**Bos taurus DDX24 (DDX24 protein)**

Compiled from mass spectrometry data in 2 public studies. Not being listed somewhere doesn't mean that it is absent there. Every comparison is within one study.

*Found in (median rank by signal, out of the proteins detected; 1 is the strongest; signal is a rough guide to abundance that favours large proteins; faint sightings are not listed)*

granulosa cells; #1500 of 4100 (1 study)
myoblasts; #2100 of 4800 (1 study)

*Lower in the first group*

conventional differentiation medium vs undifferentiated myoblasts in myoblast medium [primary bovine myoblast lines derived from skeletal muscle and expanded in culture]: 1.8× (n=2)